# Glycine max LOC100782924 Glyceraldehyde-3-phosphate dehydrogenase [C6TN36]

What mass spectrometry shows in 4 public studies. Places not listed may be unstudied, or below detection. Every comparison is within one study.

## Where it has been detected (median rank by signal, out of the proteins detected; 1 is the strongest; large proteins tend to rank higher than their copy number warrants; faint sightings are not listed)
* miso (microbial community with Glycine max) [no. 75 of 1200 (1 study)]
* root [no. 410 of 5500 (1 study)]
* radicle [no. 320 of 3100 (1 study)]
* tempeh (microbial community with Glycine max) [no. 320 of 1100 (1 study)]

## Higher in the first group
* leaves of soybean plants (Glycine max); Tetranychus urticae infestation (21 days) vs not infested: 2.9x (n=3)